== Gallus gallus HECW2 HECT, C2 and WW domain containing E3 ubiquitin protein ligase 2 ==

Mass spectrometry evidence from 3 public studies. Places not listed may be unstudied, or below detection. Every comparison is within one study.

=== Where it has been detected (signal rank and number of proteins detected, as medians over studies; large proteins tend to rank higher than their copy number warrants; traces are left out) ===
brain; #1200 of 6300 (1 study)
chondrogenic micromass culture; #3200 of 5900 (1 study)

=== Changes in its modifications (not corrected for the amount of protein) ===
S656 phosphorylation (F1NTZ8): diapause (cold storage at 16 °C for about a week) vs fresh — chicken embryos (blastoderm) — 1.4× higher (n=3)
S656 phosphorylation (F1NTZ8): 4 h incubation at 37.8 °C vs diapause — chicken embryos (blastoderm) — 1.8× higher (n=3)